# Ventricular proteome of male mouse hearts in the high-fat diet plus L-NAME model of HFpEF versus normal-diet controls

Heart failure with preserved ejection fraction (HFpEF) was modelled in male C57BL/6 mice by combining a high-fat diet (60% of calories from fat) with L-NAME, an inhibitor of nitric oxide synthases, in the drinking water for 12 weeks. Control mice received a normal diet. After a 16-hour fast, the ventricles were taken with the atria and great vessels removed, pulverized, and analysed by label-free data-independent mass spectrometry.

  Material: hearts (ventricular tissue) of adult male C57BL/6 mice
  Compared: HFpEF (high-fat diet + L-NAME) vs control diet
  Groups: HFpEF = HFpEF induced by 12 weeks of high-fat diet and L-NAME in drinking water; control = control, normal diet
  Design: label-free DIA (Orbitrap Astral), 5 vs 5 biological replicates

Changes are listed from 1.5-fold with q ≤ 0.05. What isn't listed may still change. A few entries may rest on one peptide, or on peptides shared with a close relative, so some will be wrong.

Of 5387 proteins tested, none was higher and 1 lower in “HFpEF” than in “control”.

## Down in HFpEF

| gene | name | fold change | consistent replicates |
| --- | --- | --- | --- |
| Ttc1 | Tetratricopeptide repeat protein 1 | 3.3-fold | 5/5 |

Only one of the 5387 proteins tested passed the strict test: Ttc1, a tetratricopeptide repeat protein, was about 3.3-fold lower in HFpEF ventricles, and none was higher. The model's reported effects on cardiac metabolism and protein S-nitrosylation therefore do not seem to come mainly from large shifts in protein levels.